Title: Oryza sativa OSJNBa0052F07.24 (Histone-like protein) [Q0DMQ1]

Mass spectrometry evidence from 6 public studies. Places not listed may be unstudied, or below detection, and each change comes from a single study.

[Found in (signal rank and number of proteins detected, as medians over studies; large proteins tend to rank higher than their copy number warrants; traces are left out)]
  leaf	no. 910 of 7700 (4 studies, 590 to 5600)
  seedling	no. 1100 of 4200 (1 study)
  seed	no. 3400 of 6000 (1 study)

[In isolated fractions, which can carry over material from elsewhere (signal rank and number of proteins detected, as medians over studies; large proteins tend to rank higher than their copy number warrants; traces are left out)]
  chloroplasts, membranes	no. 64 of 440 (1 study)

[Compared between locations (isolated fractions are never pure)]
  Oryza sativa; seed vs leaf: 4.4× lower (n=3)